# Proteins of human Caco-2 and HT-29 intestinal epithelium grown in a gut-on-chip without bacteria (1 to 192 of 3086)

A mix of human colorectal cancer lines was grown on a crypt-shaped scaffold inside a perfused microfluidic channel. Caco-2 cells differentiate into enterocyte-like cells, and HT-29 cells were included as mucin-secreting goblet-like cells. This is the uninfected, bacteria-free control, and cells were lysed directly in the channel.

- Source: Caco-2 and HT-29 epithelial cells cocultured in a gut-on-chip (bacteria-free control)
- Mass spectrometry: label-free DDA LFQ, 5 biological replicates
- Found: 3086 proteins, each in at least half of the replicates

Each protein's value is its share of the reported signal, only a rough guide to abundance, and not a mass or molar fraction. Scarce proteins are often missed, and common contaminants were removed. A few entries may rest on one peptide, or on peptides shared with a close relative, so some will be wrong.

{"gene_name": "ACTG1", "protein_name": "Actin, cytoplasmic 2", "amount (ppm)": 22000}
{"gene_name": "H4C1", "protein_name": "Histone H4", "amount (ppm)": 16000}
{"gene_name": "GAPDH", "protein_name": "Glyceraldehyde-3-phosphate dehydrogenase", "amount (ppm)": 15000}
{"gene_name": "TUBB4B", "protein_name": "Tubulin beta-4B chain", "amount (ppm)": 14000}
{"gene_name": "H2BC12", "protein_name": "Histone H2B type 1-K", "amount (ppm)": 14000}
{"gene_name": "HSP90AB1", "protein_name": "Heat shock protein HSP 90-beta", "amount (ppm)": 13000}
{"gene_name": "TUBA1C", "protein_name": "Tubulin alpha-1C chain", "amount (ppm)": 13000}
{"gene_name": "HSPD1", "protein_name": "60 kDa heat shock protein, mitochondrial", "amount (ppm)": 12000}
{"gene_name": "KRT18", "protein_name": "Keratin, type I cytoskeletal 18", "amount (ppm)": 12000}
{"gene_name": "GSTP1", "protein_name": "Glutathione S-transferase P", "amount (ppm)": 12000}
{"gene_name": "H2AC20", "protein_name": "Histone H2A type 2-C", "amount (ppm)": 10000}
{"gene_name": "EEF1A1", "protein_name": "Elongation factor 1-alpha 1", "amount (ppm)": 9800}
{"gene_name": "ENO1", "protein_name": "Alpha-enolase", "amount (ppm)": 9400}
{"gene_name": "HSPA8", "protein_name": "Heat shock cognate 71 kDa protein", "amount (ppm)": 9000}
{"gene_name": "PKM", "protein_name": "Pyruvate kinase PKM", "amount (ppm)": 7600}
{"gene_name": "ATP5F1B", "protein_name": "ATP synthase F(1) complex subunit beta, mitochondrial", "amount (ppm)": 7400}
{"gene_name": "LDHB", "protein_name": "L-lactate dehydrogenase B chain", "amount (ppm)": 7400}
{"gene_name": "CKB", "protein_name": "Creatine kinase B-type", "amount (ppm)": 7200}
{"gene_name": "ANXA2", "protein_name": "Annexin A2", "amount (ppm)": 6500}
{"gene_name": "PGK1", "protein_name": "Phosphoglycerate kinase 1", "amount (ppm)": 6200}
{"gene_name": "PPIA", "protein_name": "Peptidyl-prolyl cis-trans isomerase A", "amount (ppm)": 6200}
{"gene_name": "ACTN4", "protein_name": "Alpha-actinin-4", "amount (ppm)": 5900}
{"gene_name": "CFL1", "protein_name": "Cofilin-1", "amount (ppm)": 5900}
{"gene_name": "MYH9", "protein_name": "Myosin-9", "amount (ppm)": 5600}
{"gene_name": "ALDH1A1", "protein_name": "Aldehyde dehydrogenase 1A1", "amount (ppm)": 5500}
{"gene_name": "HSPA5", "protein_name": "Endoplasmic reticulum chaperone BiP", "amount (ppm)": 5400}
{"gene_name": "TPI1", "protein_name": "Triosephosphate isomerase", "amount (ppm)": 5100}
{"gene_name": "LDHA", "protein_name": "L-lactate dehydrogenase A chain", "amount (ppm)": 5000}
{"gene_name": "FASN", "protein_name": "Fatty acid synthase", "amount (ppm)": 5000}
{"gene_name": "GLUD1", "protein_name": "Glutamate dehydrogenase 1, mitochondrial", "amount (ppm)": 4800}
{"gene_name": "HSP90B1", "protein_name": "Endoplasmin", "amount (ppm)": 4700}
{"gene_name": "PDIA3", "protein_name": "Protein disulfide-isomerase A3", "amount (ppm)": 4600}
{"gene_name": "YWHAE", "protein_name": "14-3-3 protein epsilon", "amount (ppm)": 4600}
{"gene_name": "HNRNPA2B1", "protein_name": "Heterogeneous nuclear ribonucleoproteins A2/B1", "amount (ppm)": 4600}
{"gene_name": "CSE1L", "protein_name": "Exportin-2", "amount (ppm)": 4600}
{"gene_name": "AHNAK", "protein_name": "Neuroblast differentiation-associated protein AHNAK", "amount (ppm)": 4500}
{"gene_name": "SERPINH1", "protein_name": "Serpin H1", "amount (ppm)": 4400}
{"gene_name": "ATP5F1A", "protein_name": "ATP synthase F(1) complex subunit alpha, mitochondrial", "amount (ppm)": 4400}
{"gene_name": "CLTC", "protein_name": "Clathrin heavy chain 1", "amount (ppm)": 4100}
{"gene_name": "NPM1", "protein_name": "Nucleophosmin", "amount (ppm)": 4100}
{"gene_name": "HSPA9", "protein_name": "Stress-70 protein, mitochondrial", "amount (ppm)": 4000}
{"gene_name": "FLNB", "protein_name": "Filamin-B", "amount (ppm)": 3500}
{"gene_name": "TKT", "protein_name": "Transketolase", "amount (ppm)": 3500}
{"gene_name": "PRDX1", "protein_name": "Peroxiredoxin-1", "amount (ppm)": 3300}
{"gene_name": "AGR2", "protein_name": "Anterior gradient protein 2 homolog", "amount (ppm)": 3300}
{"gene_name": "SPTBN1", "protein_name": "Spectrin beta chain, non-erythrocytic 1", "amount (ppm)": 3100}
{"gene_name": "PRDX6", "protein_name": "Peroxiredoxin-6", "amount (ppm)": 3100}
{"gene_name": "PRPF8", "protein_name": "Pre-mRNA-processing-splicing factor 8", "amount (ppm)": 3100}
{"gene_name": "HSP90AA1", "protein_name": "Heat shock protein HSP 90-alpha", "amount (ppm)": 3100}
{"gene_name": "MDH2", "protein_name": "Malate dehydrogenase, mitochondrial", "amount (ppm)": 3000}
{"gene_name": "PDIA6", "protein_name": "Protein disulfide-isomerase A6", "amount (ppm)": 3000}
{"gene_name": "SPTAN1", "protein_name": "Spectrin alpha chain, non-erythrocytic 1", "amount (ppm)": 3000}
{"gene_name": "P4HB", "protein_name": "Protein disulfide-isomerase", "amount (ppm)": 3000}
{"gene_name": "NCL", "protein_name": "Nucleolin", "amount (ppm)": 3000}
{"gene_name": "GDI2", "protein_name": "Rab GDP dissociation inhibitor beta", "amount (ppm)": 2900}
{"gene_name": "HNRNPK", "protein_name": "Heterogeneous nuclear ribonucleoprotein K", "amount (ppm)": 2800}
{"gene_name": "XRCC6", "protein_name": "X-ray repair cross-complementing protein 6", "amount (ppm)": 2800}
{"gene_name": "CALR", "protein_name": "Calreticulin", "amount (ppm)": 2800}
{"gene_name": "EEF2", "protein_name": "Elongation factor 2", "amount (ppm)": 2700}
{"gene_name": "TUBB", "protein_name": "Tubulin beta chain", "amount (ppm)": 2600}
{"gene_name": "VDAC1", "protein_name": "Non-selective voltage-gated ion channel VDAC1", "amount (ppm)": 2600}
{"gene_name": "RPN1", "protein_name": "Dolichyl-diphosphooligosaccharide--protein glycosyltransferase subunit 1", "amount (ppm)": 2600}
{"gene_name": "LRPPRC", "protein_name": "Leucine-rich PPR motif-containing protein, mitochondrial", "amount (ppm)": 2600}
{"gene_name": "PRKDC", "protein_name": "DNA-dependent protein kinase catalytic subunit", "amount (ppm)": 2600}
{"gene_name": "HNRNPU", "protein_name": "Heterogeneous nuclear ribonucleoprotein U", "amount (ppm)": 2500}
{"gene_name": "GANAB", "protein_name": "Neutral alpha-glucosidase AB", "amount (ppm)": 2500}
{"gene_name": "HNRNPM", "protein_name": "Heterogeneous nuclear ribonucleoprotein M", "amount (ppm)": 2500}
{"gene_name": "DYNC1H1", "protein_name": "Cytoplasmic dynein 1 heavy chain 1", "amount (ppm)": 2500}
{"gene_name": "GPI", "protein_name": "Glucose-6-phosphate isomerase", "amount (ppm)": 2500}
{"gene_name": "FN1", "protein_name": "Fibronectin", "amount (ppm)": 2500}
{"gene_name": "ALDOA", "protein_name": "Fructose-bisphosphate aldolase A", "amount (ppm)": 2500}
{"gene_name": "HSPA1B", "protein_name": "Heat shock 70 kDa protein 1B", "amount (ppm)": 2500}
{"gene_name": "PLEC", "protein_name": "Plectin", "amount (ppm)": 2400}
{"gene_name": "PFN1", "protein_name": "Profilin-1", "amount (ppm)": 2300}
{"gene_name": "IDH1", "protein_name": "Isocitrate dehydrogenase [NADP] cytoplasmic", "amount (ppm)": 2300}
{"gene_name": "YWHAZ", "protein_name": "14-3-3 protein zeta/delta", "amount (ppm)": 2300}
{"gene_name": "VIL1", "protein_name": "Villin-1", "amount (ppm)": 2300}
{"gene_name": "SET", "protein_name": "Protein SET", "amount (ppm)": 2300}
{"gene_name": "UBA1", "protein_name": "Ubiquitin-like modifier-activating enzyme 1", "amount (ppm)": 2200}
{"gene_name": "PHB2", "protein_name": "Prohibitin-2", "amount (ppm)": 2200}
{"gene_name": "HNRNPA1", "protein_name": "Heterogeneous nuclear ribonucleoprotein A1", "amount (ppm)": 2200}
{"gene_name": "XRCC5", "protein_name": "X-ray repair cross-complementing protein 5", "amount (ppm)": 2200}
{"gene_name": "VCP", "protein_name": "Transitional endoplasmic reticulum ATPase", "amount (ppm)": 2200}
{"gene_name": "AHCY", "protein_name": "Adenosylhomocysteinase", "amount (ppm)": 2200}
{"gene_name": "HNRNPC", "protein_name": "Heterogeneous nuclear ribonucleoproteins C1/C2", "amount (ppm)": 2100}
{"gene_name": "ATIC", "protein_name": "Bifunctional purine biosynthesis protein ATIC", "amount (ppm)": 2100}
{"gene_name": "PDIA4", "protein_name": "Protein disulfide-isomerase A4", "amount (ppm)": 2100}
{"gene_name": "PHB1", "protein_name": "Prohibitin 1", "amount (ppm)": 2100}
{"gene_name": "CANX", "protein_name": "Calnexin", "amount (ppm)": 2000}
{"gene_name": "EEF1G", "protein_name": "Elongation factor 1-gamma", "amount (ppm)": 2000}
{"gene_name": "RPN2", "protein_name": "Dolichyl-diphosphooligosaccharide--protein glycosyltransferase subunit 2", "amount (ppm)": 2000}
{"gene_name": "KPNB1", "protein_name": "Importin subunit beta-1", "amount (ppm)": 1900}
{"gene_name": "CCT2", "protein_name": "T-complex protein 1 subunit beta", "amount (ppm)": 1900}
{"gene_name": "UGDH", "protein_name": "UDP-glucose 6-dehydrogenase", "amount (ppm)": 1900}
{"gene_name": "RPS3", "protein_name": "Small ribosomal subunit protein uS3", "amount (ppm)": 1900}
{"gene_name": "RPSA", "protein_name": "Small ribosomal subunit protein uS2", "amount (ppm)": 1900}
{"gene_name": "CCT3", "protein_name": "T-complex protein 1 subunit gamma", "amount (ppm)": 1900}
{"gene_name": "MYH14", "protein_name": "Myosin-14", "amount (ppm)": 1800}
{"gene_name": "PGAM1", "protein_name": "Phosphoglycerate mutase 1", "amount (ppm)": 1800}
{"gene_name": "ANXA5", "protein_name": "Annexin A5", "amount (ppm)": 1800}
{"gene_name": "DHX9", "protein_name": "ATP-dependent RNA helicase A", "amount (ppm)": 1800}
{"gene_name": "PPA1", "protein_name": "Inorganic pyrophosphatase", "amount (ppm)": 1800}
{"gene_name": "TMPO", "protein_name": "Lamina-associated polypeptide 2, isoform alpha", "amount (ppm)": 1700}
{"gene_name": "PYGB", "protein_name": "Glycogen phosphorylase, brain form", "amount (ppm)": 1700}
{"gene_name": "RPL4", "protein_name": "Large ribosomal subunit protein uL4", "amount (ppm)": 1700}
{"gene_name": "CLIC1", "protein_name": "Chloride intracellular channel protein 1", "amount (ppm)": 1700}
{"gene_name": "TRIM28", "protein_name": "Transcription intermediary factor 1-beta", "amount (ppm)": 1700}
{"gene_name": "YWHAB", "protein_name": "14-3-3 protein beta/alpha", "amount (ppm)": 1700}
{"gene_name": "EIF4A1", "protein_name": "Eukaryotic initiation factor 4A-I", "amount (ppm)": 1600}
{"gene_name": "HSPA4", "protein_name": "Heat shock 70 kDa protein 4", "amount (ppm)": 1600}
{"gene_name": "PEBP1", "protein_name": "Phosphatidylethanolamine-binding protein 1", "amount (ppm)": 1600}
{"gene_name": "PPIB", "protein_name": "Peptidyl-prolyl cis-trans isomerase B", "amount (ppm)": 1600}
{"gene_name": "CCT8", "protein_name": "T-complex protein 1 subunit theta", "amount (ppm)": 1600}
{"gene_name": "RPLP2", "protein_name": "Large ribosomal subunit protein P2", "amount (ppm)": 1600}
{"gene_name": "AKR1C1", "protein_name": "Aldo-keto reductase family 1 member C1", "amount (ppm)": 1600}
{"gene_name": "ARF1", "protein_name": "ADP-ribosylation factor 1", "amount (ppm)": 1500}
{"gene_name": "TXN", "protein_name": "Thioredoxin", "amount (ppm)": 1500}
{"gene_name": "IQGAP1", "protein_name": "Ras GTPase-activating-like protein IQGAP1", "amount (ppm)": 1500}
{"gene_name": "CCT4", "protein_name": "T-complex protein 1 subunit delta", "amount (ppm)": 1500}
{"gene_name": "SLC25A5", "protein_name": "ADP/ATP translocase 2", "amount (ppm)": 1500}
{"gene_name": "H3-3A", "protein_name": "Histone H3.3", "amount (ppm)": 1500}
{"gene_name": "PTBP1", "protein_name": "Polypyrimidine tract-binding protein 1", "amount (ppm)": 1400}
{"gene_name": "CCT6A", "protein_name": "T-complex protein 1 subunit zeta", "amount (ppm)": 1400}
{"gene_name": "HADHA", "protein_name": "Trifunctional enzyme subunit alpha, mitochondrial", "amount (ppm)": 1400}
{"gene_name": "TCP1", "protein_name": "T-complex protein 1 subunit alpha", "amount (ppm)": 1400}
{"gene_name": "CCT5", "protein_name": "T-complex protein 1 subunit epsilon", "amount (ppm)": 1400}
{"gene_name": "HNRNPF", "protein_name": "Heterogeneous nuclear ribonucleoprotein F", "amount (ppm)": 1400}
{"gene_name": "ETFA", "protein_name": "Electron transfer flavoprotein subunit alpha, mitochondrial", "amount (ppm)": 1400}
{"gene_name": "OAT", "protein_name": "Ornithine aminotransferase, mitochondrial", "amount (ppm)": 1300}
{"gene_name": "HSP90AB4P", "protein_name": "Putative heat shock protein HSP 90-beta 4", "amount (ppm)": 1300}
{"gene_name": "SYNCRIP", "protein_name": "Heterogeneous nuclear ribonucleoprotein Q", "amount (ppm)": 1300}
{"gene_name": "RAN", "protein_name": "GTP-binding nuclear protein Ran", "amount (ppm)": 1300}
{"gene_name": "ATP1A1", "protein_name": "Sodium/potassium-transporting ATPase subunit alpha-1", "amount (ppm)": 1300}
{"gene_name": "UBA52", "protein_name": "Ubiquitin-ribosomal protein eL40 fusion protein", "amount (ppm)": 1300}
{"gene_name": "DDX39B", "protein_name": "Spliceosome RNA helicase DDX39B", "amount (ppm)": 1300}
{"gene_name": "H2AC14", "protein_name": "Histone H2A type 1-J", "amount (ppm)": 1300}
{"gene_name": "HNRNPL", "protein_name": "Heterogeneous nuclear ribonucleoprotein L", "amount (ppm)": 1300}
{"gene_name": "MATR3", "protein_name": "Matrin-3", "amount (ppm)": 1300}
{"gene_name": "TUBB2A", "protein_name": "Tubulin beta-2A chain", "amount (ppm)": 1300}
{"gene_name": "TUFM", "protein_name": "Elongation factor Tu, mitochondrial", "amount (ppm)": 1300}
{"gene_name": "VDAC2", "protein_name": "Non-selective voltage-gated ion channel VDAC2", "amount (ppm)": 1300}
{"gene_name": "HYOU1", "protein_name": "Hypoxia up-regulated protein 1", "amount (ppm)": 1300}
{"gene_name": "PCBP1", "protein_name": "Poly(rC)-binding protein 1", "amount (ppm)": 1300}
{"gene_name": "NME1", "protein_name": "Nucleoside diphosphate kinase A", "amount (ppm)": 1200}
{"gene_name": "PABPC1", "protein_name": "Polyadenylate-binding protein 1", "amount (ppm)": 1200}
{"gene_name": "EEF1B2", "protein_name": "Elongation factor 1-beta", "amount (ppm)": 1200}
{"gene_name": "TAGLN2", "protein_name": "Transgelin-2", "amount (ppm)": 1200}
{"gene_name": "SLC3A2", "protein_name": "Amino acid transporter heavy chain SLC3A2", "amount (ppm)": 1200}
{"gene_name": "HNRNPA3", "protein_name": "Heterogeneous nuclear ribonucleoprotein A3", "amount (ppm)": 1200}
{"gene_name": "CDH17", "protein_name": "Cadherin-17", "amount (ppm)": 1200}
{"gene_name": "RPLP0", "protein_name": "Large ribosomal subunit protein uL10", "amount (ppm)": 1200}
{"gene_name": "PRDX5", "protein_name": "Peroxiredoxin-5, mitochondrial", "amount (ppm)": 1200}
{"gene_name": "CAD", "protein_name": "Multifunctional protein CAD", "amount (ppm)": 1200}
{"gene_name": "ANXA4", "protein_name": "Annexin A4", "amount (ppm)": 1200}
{"gene_name": "DDX21", "protein_name": "Nucleolar RNA helicase 2", "amount (ppm)": 1200}
{"gene_name": "ACAT1", "protein_name": "Acetyl-CoA acetyltransferase, mitochondrial", "amount (ppm)": 1200}
{"gene_name": "RPL27", "protein_name": "Large ribosomal subunit protein eL27", "amount (ppm)": 1200}
{"gene_name": "COPA", "protein_name": "Coatomer subunit alpha", "amount (ppm)": 1100}
{"gene_name": "CES1", "protein_name": "Liver carboxylesterase 1", "amount (ppm)": 1100}
{"gene_name": "PARP1", "protein_name": "Poly [ADP-ribose] polymerase 1", "amount (ppm)": 1100}
{"gene_name": "DPP4", "protein_name": "Dipeptidyl peptidase 4", "amount (ppm)": 1100}
{"gene_name": "TFRC", "protein_name": "Transferrin receptor protein 1", "amount (ppm)": 1100}
{"gene_name": "NME2", "protein_name": "Nucleoside diphosphate kinase B", "amount (ppm)": 1100}
{"gene_name": "HNRNPD", "protein_name": "Heterogeneous nuclear ribonucleoprotein D0", "amount (ppm)": 1100}
{"gene_name": "HSPE1", "protein_name": "10 kDa heat shock protein, mitochondrial", "amount (ppm)": 1100}
{"gene_name": "CTNNA1", "protein_name": "Catenin alpha-1", "amount (ppm)": 1100}
{"gene_name": "IGF2BP1", "protein_name": "Insulin-like growth factor 2 mRNA-binding protein 1", "amount (ppm)": 1100}
{"gene_name": "STIP1", "protein_name": "Stress-induced-phosphoprotein 1", "amount (ppm)": 1100}
{"gene_name": "CS", "protein_name": "Citrate synthase, mitochondrial", "amount (ppm)": 1100}
{"gene_name": "DDX17", "protein_name": "Probable ATP-dependent RNA helicase DDX17", "amount (ppm)": 1100}
{"gene_name": "TRAP1", "protein_name": "Heat shock protein 75 kDa, mitochondrial", "amount (ppm)": 1100}
{"gene_name": "SHMT2", "protein_name": "Serine hydroxymethyltransferase, mitochondrial", "amount (ppm)": 1100}
{"gene_name": "SND1", "protein_name": "Staphylococcal nuclease domain-containing protein 1", "amount (ppm)": 1100}
{"gene_name": "CTSD", "protein_name": "Cathepsin D", "amount (ppm)": 1100}
{"gene_name": "DDOST", "protein_name": "Dolichyl-diphosphooligosaccharide--protein glycosyltransferase 48 kDa subunit", "amount (ppm)": 1100}
{"gene_name": "AARS1", "protein_name": "Alanine--tRNA ligase, cytoplasmic", "amount (ppm)": 1100}
{"gene_name": "LMNA", "protein_name": "Prelamin-A/C", "amount (ppm)": 1000}
{"gene_name": "FLNA", "protein_name": "Filamin-A", "amount (ppm)": 1000}
{"gene_name": "RPS8", "protein_name": "Small ribosomal subunit protein eS8", "amount (ppm)": 1000}
{"gene_name": "LGALS3", "protein_name": "Galectin-3", "amount (ppm)": 1000}
{"gene_name": "RPL3", "protein_name": "Large ribosomal subunit protein uL3", "amount (ppm)": 1000}
{"gene_name": "RPS2", "protein_name": "Small ribosomal subunit protein uS5", "amount (ppm)": 1000}
{"gene_name": "RAB7A", "protein_name": "Ras-related protein Rab-7a", "amount (ppm)": 1000}
{"gene_name": "HNRNPA0", "protein_name": "Heterogeneous nuclear ribonucleoprotein A0", "amount (ppm)": 1000}
{"gene_name": "DPYSL2", "protein_name": "Dihydropyrimidinase-related protein 2", "amount (ppm)": 1000}
{"gene_name": "DSP", "protein_name": "Desmoplakin", "amount (ppm)": 1000}
{"gene_name": "ALDH7A1", "protein_name": "Alpha-aminoadipic semialdehyde dehydrogenase", "amount (ppm)": 1000}
{"gene_name": "HDGF", "protein_name": "Hepatoma-derived growth factor", "amount (ppm)": 1000}
{"gene_name": "MTHFD1", "protein_name": "C-1-tetrahydrofolate synthase, cytoplasmic", "amount (ppm)": 1000}
{"gene_name": "ACLY", "protein_name": "ATP-citrate synthase", "amount (ppm)": 1000}
{"gene_name": "CCT7", "protein_name": "T-complex protein 1 subunit eta", "amount (ppm)": 1000}
{"gene_name": "SNRNP200", "protein_name": "U5 small nuclear ribonucleoprotein 200 kDa helicase", "amount (ppm)": 980}

The most abundant proteins are cytoskeletal actin and tubulins, histones, glycolytic enzymes and chaperones, as expected for a cultured epithelial lysate. Keratin 18 and the goblet-cell-associated anterior gradient protein 2 (AGR2) reflect the simple epithelial and mucus-secreting character of the two lines. Both lines derive from colorectal adenocarcinomas, so the profile is that of transformed cells rather than native intestine.